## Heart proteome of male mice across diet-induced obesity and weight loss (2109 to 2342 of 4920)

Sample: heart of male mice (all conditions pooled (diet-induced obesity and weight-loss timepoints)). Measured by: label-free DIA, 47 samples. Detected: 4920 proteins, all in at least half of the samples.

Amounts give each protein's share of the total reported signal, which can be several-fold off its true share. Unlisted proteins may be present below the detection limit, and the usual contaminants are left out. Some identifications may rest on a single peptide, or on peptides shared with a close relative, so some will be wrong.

Prefoldin subunit 6 (Pfdn6): 19 ppm; Cytoplasmic dynein 1 light intermediate chain 2 (Dync1li2): 19 ppm; Actin-like protein 6A (Actl6a): 19 ppm; Isoamyl acetate-hydrolyzing esterase 1 homolog (Iah1): 19 ppm; Ras GTPase-activating-like protein IQGAP1 (Iqgap1): 19 ppm; FH1/FH2 domain-containing protein 3 (Fhod3): 19 ppm; Argininosuccinate synthase (Ass1): 19 ppm; PDZ and LIM domain protein 7 (Pdlim7): 19 ppm; Integrator complex subunit 12 (Ints12): 19 ppm, detected in 43 of 47; Transformer-2 protein homolog beta (Tra2b): 19 ppm; GTPase IMAP family member 4 (Gimap4): 19 ppm; Rho GTPase-activating protein 1 (Arhgap1): 19 ppm; Pentatricopeptide repeat-containing protein 2, mitochondrial (Ptcd2): 19 ppm; Dynamin-3 (Dnm3): 19 ppm, detected in 46 of 47.
Leucine-rich repeat-containing protein 47 (Lrrc47): 19 ppm; T-cell activation inhibitor, mitochondrial (TCAIM): 19 ppm; Ig gamma-3 chain C region (P03987): 19 ppm; Coatomer subunit delta (Arcn1): 19 ppm; Calcium-independent phospholipase A2-gamma (Pnpla8): 19 ppm; Synaptobrevin homolog YKT6 (Ykt6): 19 ppm; Coronin-1C (Coro1c): 19 ppm; Serine/threonine-protein phosphatase 2A 56 kDa regulatory subunit epsilon isoform (Ppp2r5e): 19 ppm; Coiled-coil domain-containing protein 127 (Ccdc127): 19 ppm; Splicing factor 3B subunit 3 (Sf3b3): 19 ppm; Small nuclear ribonucleoprotein F (Snrpf): 19 ppm; Probable thioesterase PNKD (Pnkd): 19 ppm; Dolichyl-diphosphooligosaccharide--protein glycosyltransferase subunit STT3A (Stt3a): 19 ppm; Protein RER1 (Rer1): 19 ppm.
LRP chaperone MESD (Mesd): 19 ppm; Small ribosomal subunit protein uS9m (Mrps9): 19 ppm; Complement factor H (Cfh): 19 ppm; TBC1 domain family member 5 (Tbc1d5): 19 ppm; Heterogeneous nuclear ribonucleoprotein F (Hnrnpf): 19 ppm; Actin, cytoplasmic 1 (Actb): 19 ppm; ATP-sensitive inward rectifier potassium channel 11 (Kcnj11): 19 ppm; ATP-binding cassette sub-family F member 2 (Abcf2): 19 ppm; Membrane-associated progesterone receptor component 2 (Pgrmc2): 19 ppm; Spermine synthase (Sms): 19 ppm; GPI-anchor transamidase (Pigk): 19 ppm, detected in 46 of 47; E3 ubiquitin-protein ligase UBR4 (Ubr4): 19 ppm; Methionine--tRNA ligase, cytoplasmic (Mars1): 19 ppm; U6 snRNA-associated Sm-like protein LSm3 (Lsm3): 19 ppm.
Vacuolar protein sorting-associated protein 28 homolog (Vps28): 19 ppm; Mitochondrial inner membrane m-AAA protease component AFG3L1 (Afg3l1): 19 ppm; 1-phosphatidylinositol 4,5-bisphosphate phosphodiesterase delta-1 (Plcd1): 19 ppm; 6-pyruvoyl tetrahydrobiopterin synthase (Pts): 19 ppm; Signal peptidase complex subunit 3 (Spcs3): 19 ppm; Aldo-keto reductase family 1 member C21 (Akr1c21): 19 ppm, detected in 28 of 47; Ubiquitin-conjugating enzyme E2 variant 2 (Ube2v2): 19 ppm; Asparaginyl-tRNA synthetase (Nars2): 19 ppm; Calponin-1 (Cnn1): 19 ppm; Complement component C1q receptor (Cd93): 19 ppm; 2-aminoethanethiol dioxygenase (Ado): 19 ppm; DCN1-like protein 2 (Dcun1d2): 19 ppm; Nischarin (Nisch): 18 ppm; Polypyrimidine tract-binding protein 1 (Ptbp1): 18 ppm.
Ankyrin repeat and SOCS box protein 2 (Asb2): 18 ppm; Interleukin enhancer-binding factor 3 (Ilf3): 18 ppm; Mitotic checkpoint protein BUB3 (Bub3): 18 ppm; Threonine synthase-like 1 (Thnsl1): 18 ppm; Voltage-dependent L-type calcium channel subunit beta-2 (Cacnb2): 18 ppm; Alpha-2-macroglobulin receptor-associated protein (Lrpap1): 18 ppm; AMP deaminase 3 (Ampd3): 18 ppm; Cysteine and histidine-rich domain-containing protein 1 (Chordc1): 18 ppm; Protein FAM98A (Fam98a): 18 ppm; Protein SET (Set): 18 ppm; Cytosolic 10-formyltetrahydrofolate dehydrogenase (Aldh1l1): 18 ppm; Signal peptidase complex subunit 2 (Spcs2): 18 ppm; ADP-ribosyl cyclase/cyclic ADP-ribose hydrolase 1 (Cd38): 18 ppm; Myosin-4 (Myh4): 18 ppm.
Bisphosphoglycerate mutase (Bpgm): 18 ppm; Ras-related protein Ral-B (Ralb): 18 ppm; LYR motif-containing protein 2 (Lyrm2): 18 ppm; Ribosome maturation protein SBDS (Sbds): 18 ppm; Eukaryotic translation initiation factor 3 subunit M (Eif3m): 18 ppm; Lipid droplet-associated hydrolase (Ldah): 18 ppm; RNA-binding protein with multiple splicing 2 (Rbpms2): 18 ppm; Peroxisomal trans-2-enoyl-CoA reductase (Pecr): 18 ppm; RNA transcription, translation and transport factor protein (RTRAF): 18 ppm; Protein FMC1 homolog (Fmc1): 18 ppm; Caspase recruitment domain-containing protein 19 (Card19): 18 ppm; Hsp70-binding protein 1 (Hspbp1): 18 ppm; Dihydroxyacetone phosphate acyltransferase (Gnpat): 18 ppm; CD63 antigen (Cd63): 18 ppm, detected in 38 of 47.
Metalloreductase STEAP3 (Steap3): 18 ppm; Glycerol-3-phosphate acyltransferase 1, mitochondrial (Gpam): 18 ppm; Transcriptional regulator protein Pur-beta (Purb): 18 ppm; Thyroid hormone receptor-associated protein 3 (Thrap3): 18 ppm; SUMO-activating enzyme subunit 2 (Uba2): 18 ppm; Homeodomain-interacting protein kinase 2 (Hipk2): 18 ppm, detected in 41 of 47; Dual specificity mitogen-activated protein kinase kinase 4 (Map2k4): 18 ppm; Actin-related protein 2/3 complex subunit 5 (Arpc5): 18 ppm; Golgi reassembly-stacking protein 2 (Gorasp2): 18 ppm; Selenocysteine lyase (Scly): 18 ppm; D-aminoacyl-tRNA deacylase 1 (Dtd1): 18 ppm; Glutathione S-transferase theta-2 (Gstt2): 18 ppm; Probable arginine--tRNA ligase, mitochondrial (Rars2): 18 ppm; Immunoglobulin kappa chain variable 6-17 (Igkv6-17): 18 ppm, detected in 45 of 47.
Epidermal growth factor receptor substrate 15-like 1 (Eps15l1): 18 ppm; Arginine-hydroxylase NDUFAF5, mitochondrial (Ndufaf5): 18 ppm; ATP-binding cassette sub-family D member 1 (Abcd1): 18 ppm; Leukocyte elastase inhibitor A (Serpinb1a): 18 ppm; ADP-ribosylation factor-like protein 2 (Arl2): 18 ppm; Septin-9 (Septin9): 18 ppm; RuvB-like 2 (Ruvbl2): 18 ppm; Solute carrier family 25 member 34 (Slc25a34): 18 ppm; Adrenodoxin, mitochondrial (Fdx1): 18 ppm; Wee1-like protein kinase (Wee1): 18 ppm, detected in 36 of 47; Microtubule-associated protein RP/EB family member 3 (Mapre3): 17 ppm; U6 snRNA-associated Sm-like protein LSm4 (Lsm4): 17 ppm; EH domain-binding protein 1-like protein 1 (Ehbp1l1): 17 ppm; Threonine--tRNA ligase 1, cytoplasmic (Tars1): 17 ppm.
ER membrane protein complex subunit 4 (Emc4): 17 ppm; Complement factor I (Cfi): 17 ppm; Nuclear factor NF-kappa-B p105 subunit (Nfkb1): 17 ppm, detected in 45 of 47; Ferroptosis suppressor protein 1 (Aifm2): 17 ppm; Vitronectin (Vtn): 17 ppm; Ig heavy chain V-III region A4 (P01796): 17 ppm; Proteasome subunit beta type-8 (Psmb8): 17 ppm; Coronin-1A (Coro1a): 17 ppm; Coronin-1B (Coro1b): 17 ppm; Actin-related protein 10 (Actr10): 17 ppm; CXXC motif containing zinc binding protein (Czib): 17 ppm; Sorting nexin-5 (Snx5): 17 ppm; Immunity-related GTPase family M protein 1 (Irgm1): 17 ppm; Endoglin (Eng): 17 ppm.
Programmed cell death protein 10 (Pdcd10): 17 ppm; Carnosine N-methyltransferase (Carnmt1): 17 ppm; Tubulin polymerization-promoting protein (Tppp): 17 ppm; Xin actin-binding repeat-containing protein 2 (Xirp2): 17 ppm; Fetuin-B (Fetub): 17 ppm; Protein NDRG1 (Ndrg1): 17 ppm; Sideroflexin-3 (Sfxn3): 17 ppm; 26S proteasome non-ATPase regulatory subunit 5 (Psmd5): 17 ppm; Protein SGT1 homolog (Sugt1): 17 ppm; Drebrin-like protein (Dbnl): 17 ppm; ATP-dependent RNA helicase DDX19A (Ddx19a): 17 ppm; Epithelial splicing regulatory protein 2 (Esrp2): 17 ppm; Nuclear pore complex protein Nup93 (Nup93): 17 ppm; Calcineurin B homologous protein 3 (Tesc): 17 ppm.
Complement component receptor 1-like protein (Cr1l): 17 ppm; Rho-associated protein kinase 2 (Rock2): 17 ppm; Anamorsin (Ciapin1): 17 ppm; Ragulator complex protein LAMTOR5 (Lamtor5): 17 ppm; Acyl-coenzyme A synthetase ACSM2, mitochondrial (Acsm2): 17 ppm; Phenylalanine--tRNA ligase alpha subunit (Farsa): 17 ppm; Protein phosphatase 1L (Ppm1l): 17 ppm, detected in 45 of 47; Synaptophysin-like protein 1 (Sypl1): 17 ppm; Derlin-1 (Derl1): 17 ppm; DNA helicase MCM8 (Mcm8): 17 ppm, detected in 45 of 47; Large ribosomal subunit protein bL20m (Mrpl20): 17 ppm; Mitogen-activated protein kinase 10 (Mapk10): 17 ppm; Cytoplasmic FMR1-interacting protein 1 (Cyfip1): 17 ppm; Threonine--tRNA ligase 2, cytoplasmic (Tars3): 17 ppm.
Unconventional myosin-Ia (Myo1a): 17 ppm; Translation machinery-associated protein 7 (Tma7): 17 ppm; Cullin-4A (Cul4a): 17 ppm; Serine/threonine-protein kinase TNNI3K (Tnni3k): 17 ppm; N(G),N(G)-dimethylarginine dimethylaminohydrolase 1 (Ddah1): 17 ppm; Serine/arginine-rich splicing factor 10 (Srsf10): 17 ppm; cAMP-dependent protein kinase inhibitor gamma (Pkig): 17 ppm; Tropomodulin-4 (Tmod4): 17 ppm; Smoothelin (Smtn): 17 ppm; Cyclin-dependent kinase 5 (Cdk5): 17 ppm; Calcineurin subunit B type 1 (Ppp3r1): 17 ppm; Probable E3 ubiquitin-protein ligase HERC4 (Herc4): 17 ppm; Calcium/calmodulin-dependent protein kinase type II subunit gamma (Camk2g): 17 ppm; 3-beta-hydroxysteroid-Delta(8),Delta(7)-isomerase (Ebp): 17 ppm.
Thymidylate kinase (Dtymk): 17 ppm; Zyxin (Zyx): 17 ppm; Leucine-rich repeat-containing protein 10 (Lrrc10): 17 ppm; Very-long-chain 3-oxoacyl-CoA reductase (Hsd17b12): 17 ppm; CCA tRNA nucleotidyltransferase 1, mitochondrial (Trnt1): 16 ppm; Armadillo repeat-containing protein 10 (Armc10): 16 ppm; Endoplasmic reticulum aminopeptidase 1 (Erap1): 16 ppm; Phosphoethanolamine/phosphocholine phosphatase (Phospho1): 16 ppm; Ig kappa chain V-III region PC 2880/PC 1229 (P01654): 16 ppm; Small ribosomal subunit protein bS16m (Mrps16): 16 ppm; Putative RNA-binding protein Luc7-like 2 (Luc7l2): 16 ppm; Egl nine homolog 1 (Egln1): 16 ppm; Intermembrane lipid transfer protein VPS13C (Vps13c): 16 ppm; CAP-Gly domain-containing linker protein 2 (Clip2): 16 ppm.
UV excision repair protein RAD23 homolog A (Rad23a): 16 ppm; m7GpppX diphosphatase (Dcps): 16 ppm; Transforming growth factor-beta-induced protein ig-h3 (Tgfbi): 16 ppm; Prostaglandin-H2 D-isomerase (Ptgds): 16 ppm; Mitochondrial tRNA-specific 2-thiouridylase 1 (Trmu): 16 ppm; BRISC and BRCA1-A complex member 1 (Babam1): 16 ppm; GTP-binding protein Rit2 (Rit2): 16 ppm, detected in 37 of 47; Leucine-rich repeat flightless-interacting protein 2 (Lrrfip2): 16 ppm; RNA-binding protein 39 (Rbm39): 16 ppm; Glutamyl-tRNA(Gln) amidotransferase subunit C, mitochondrial (Gatc): 16 ppm; E3 ubiquitin-protein ligase MARCHF5 (Marchf5): 16 ppm; Poly [ADP-ribose] polymerase 1 (Parp1): 16 ppm; Collagen alpha-1(XVIII) chain (Col18a1): 16 ppm; Perilipin-5 (Plin5): 16 ppm.
Agrin (Agrn): 16 ppm; NHP2-like protein 1 (Snu13): 16 ppm; Dynactin subunit 4 (Dctn4): 16 ppm; Syncoilin (Sync): 16 ppm; Tyrosine-protein kinase Yes (Yes1): 16 ppm; Small ribosomal subunit protein bS6m (Mrps6): 16 ppm; Homer protein homolog 1 (Homer1): 16 ppm; Transcriptional coactivator YAP1 (Yap1): 16 ppm; Metalloendopeptidase OMA1, mitochondrial (Oma1): 16 ppm; Ubiquinol-cytochrome c reductase complex assembly factor 4 (Uqcc4): 16 ppm; Ataxin-2 (Atxn2): 16 ppm; Focadhesin (Focad): 16 ppm; Endothelial cell-specific chemotaxis regulator (Ecscr): 16 ppm, detected in 46 of 47; Phosphatidylglycerophosphatase and protein-tyrosine phosphatase 1 (Ptpmt1): 16 ppm.
Serine/threonine-protein phosphatase PP1-gamma catalytic subunit (Ppp1cc): 16 ppm; Eukaryotic initiation factor 4A-III (Eif4a3): 16 ppm; OTU domain-containing protein 7B (Otud7b): 16 ppm; Tumor protein D52 (Tpd52): 16 ppm; Protein MEMO1 (Memo1): 16 ppm; N-alpha-acetyltransferase 25, NatB auxiliary subunit (Naa25): 16 ppm; AP-3 complex subunit delta-1 (Ap3d1): 16 ppm; Glutathione synthetase (Gss): 16 ppm; FAS-associated factor 1 (Faf1): 16 ppm; Peroxidasin homolog (Pxdn): 16 ppm; Mesencephalic astrocyte-derived neurotrophic factor (Manf): 16 ppm; Peroxisomal bifunctional enzyme (Ehhadh): 16 ppm; Large ribosomal subunit protein uL10m (Mrpl10): 16 ppm; Arf-GAP with SH3 domain, ANK repeat and PH domain-containing protein 2 (Asap2): 16 ppm.
Serine/threonine-protein phosphatase 6 catalytic subunit (Ppp6c): 16 ppm; Uroporphyrinogen-III synthase (Uros): 16 ppm; Syntaxin-8 (Stx8): 16 ppm; Inactive hydroxysteroid dehydrogenase-like protein 1 (Hsdl1): 16 ppm; PAT complex subunit CCDC47 (Ccdc47): 16 ppm; Cerebral dopamine neurotrophic factor (Cdnf): 16 ppm; Ubiquitin carboxyl-terminal hydrolase isozyme L5 (Uchl5): 16 ppm; Small integral membrane protein 8 (Smim8): 16 ppm; Endophilin-B2 (Sh3glb2): 16 ppm; Aldehyde dehydrogenase, dimeric NADP-preferring (Aldh3a1): 16 ppm, detected in 37 of 47.